TMEM11 Transmembrane protein 11, Chlorocebus sabaeus

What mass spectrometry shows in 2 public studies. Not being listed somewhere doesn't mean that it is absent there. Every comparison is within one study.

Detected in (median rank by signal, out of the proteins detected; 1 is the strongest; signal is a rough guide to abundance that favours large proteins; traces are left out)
• COS-7 cells; rank 2600 of 7900 (1 study)
• Vero E6 cells (Chlorocebus sabaeus with Severe acute respiratory syndrome coronavirus 2); rank 4000 of 6100 (1 study)
• Vero E6 cells; rank 4200 of 6100 (1 study)